# apt, Adenine phosphoribosyltransferase, Escherichia coli

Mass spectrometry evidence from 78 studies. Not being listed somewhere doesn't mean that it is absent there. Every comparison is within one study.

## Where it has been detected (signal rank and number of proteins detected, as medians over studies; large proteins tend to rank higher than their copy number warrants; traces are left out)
cultured cells (Escherichia coli with Escherichia virus T7) — rank 380 of 2700 (1 study)
cultured cells (Escherichia coli with Escherichia phage hildybeyeler) — rank 520 of 2400 (1 study)
cultured cells — rank 470 of 1700 (66 studies, middle half 340 to 590)
adhered cells — rank 410 of 1000 (1 study)
biofilm — rank 590 of 2100 (2 studies, 440 to 750)
cultured cells (Escherichia coli with Piromyces finnis) — rank 640 of 1600 (1 study)
cultured cells (Escherichia coli with Eggerthella lenta) — rank 600 of 1300 (1 study)

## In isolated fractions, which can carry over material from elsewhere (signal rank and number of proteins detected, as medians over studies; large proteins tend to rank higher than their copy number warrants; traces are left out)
cultured cells, 20S particles — rank 210 of 1100 (1 study)
cultured cells, soluble fraction — rank 380 of 2100 (1 study)
cultured cells, insoluble fraction — rank 380 of 2100 (1 study)
culture medium (Escherichia phage lambda with Escherichia coli) — rank 420 of 1500 (1 study)

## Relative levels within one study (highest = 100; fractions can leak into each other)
fractions of cultured cells: Tris-soluble fraction 100

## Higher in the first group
90 min outgrowth vs stationary phase (0 min), in Escherichia coli K-12 cells growing in LB: 6.1× (n=2)
hfq deletion vs wild type, in Escherichia coli K-12 MG1655 cells grown in Gutnick minimal medium and nitrogen-starved for 24 h: 1.4× (n=3)
nitroxoline-resistant mutant M1 vs wild type, in Escherichia coli ATCC 25922 grown to early stationary phase in Mueller-Hinton broth: 1.6× (n=4)
nitroxoline-resistant mutant M7 vs wild type, in Escherichia coli ATCC 25922 grown to early stationary phase in Mueller-Hinton broth: 2.6× (n=4)
nitroxoline-resistant mutant M10 vs wild type, in Escherichia coli ATCC 25922 grown to early stationary phase in Mueller-Hinton broth: 1.8× (n=4)
corramycin (0.125x MIC) vs DMSO, in Escherichia coli ATCC 25922 cells grown in LB to early stationary phase: 2.2× (n=4)
EPEC-0 infection (2 h) vs uninfected, in human SNU-C5 colorectal cancer cells: 27× (n=2)
EPEC-1 infection (2 h) vs uninfected, in human SNU-C5 colorectal cancer cells: 150× (n=2)
EPEC-2 infection (2 h) vs uninfected, in human SNU-C5 colorectal cancer cells: 120× (n=2)
EPEC-1 TirAA infection (2 h) vs uninfected, in human SNU-C5 colorectal cancer cells: 180× (n=2)

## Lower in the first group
pta mutant vs wild type, in Escherichia coli cells: quantified only in wild type (n=3)
periplasmic hGH production (PhoA signal peptide) vs empty vector, in Escherichia coli W3110 Δrha cells carrying a rhamnose-inducible expression vector, grown in LB: 1.6× (n=3)
early stationary phase vs exponential phase, in Escherichia coli K-12 DH5α cells grown in M9LB medium: 1.3× (n=3)
sdsR deletion vs wild type, in Escherichia coli K-12 MG1655 cells grown in Gutnick minimal medium and nitrogen-starved for 24 h: 1.9× (n=3)
K4M* strain vs K4e parental strain, during mevalonate production, in engineered formatotrophic Escherichia coli K4 strains carrying the mevalonate pathway plasmid: 1.6× (n=4)
evolved K4Me1 vs K4e parental strain, during mevalonate production, in engineered formatotrophic Escherichia coli K4 strains carrying the mevalonate pathway plasmid: 1.7× (n=4)
evolved K4Me1 vs K4e parental strain, in engineered formatotrophic Escherichia coli K4 strains: 2.3× (n=3)

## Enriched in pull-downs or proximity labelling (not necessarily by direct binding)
Ap3A photoaffinity probe with UV vs beads only, in streptavidin pull-downs from wild-type Escherichia coli cell lysate: quantified only in Ap3A probe (n=3)
Ap3A photoaffinity probe vs control compound con-1, in streptavidin pull-downs from wild-type Escherichia coli cell lysate: quantified only in Ap3A probe (n=3)
Ap3A photoaffinity probe with UV vs without UV, in streptavidin pull-downs from wild-type Escherichia coli cell lysate: 19× (n=3)
Ap3A photoaffinity probe vs probe with excess unlabeled Ap3A competitor, in streptavidin pull-downs from wild-type Escherichia coli cell lysate: 17× (n=3)
PL5 probe enrichment vs DMSO, in probe-labelled proteins enriched from live Escherichia coli K12 ΔpdxJ cells: 3.9× (n=3)
PL7 probe enrichment vs DMSO, in probe-labelled proteins enriched from live Escherichia coli K12 ΔpdxJ cells: 3.8× (n=3)
PL8 probe enrichment vs DMSO, in probe-labelled proteins enriched from live Escherichia coli K12 ΔpdxJ cells: 8.8× (n=3)
PL10 probe enrichment vs DMSO, in probe-labelled proteins enriched from live Escherichia coli K12 ΔpdxJ cells: 3.7× (n=3)

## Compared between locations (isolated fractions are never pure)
Tris/Triton X-100-soluble fraction vs Tris-soluble fraction, in Escherichia coli K-12 MG1655 cells grown in LB to early stationary phase: quantified only in Tris-soluble (n=3)
outer membrane vesicles vs parent whole bacteria, in Escherichia coli cultured cells: 3.4× lower (n=3)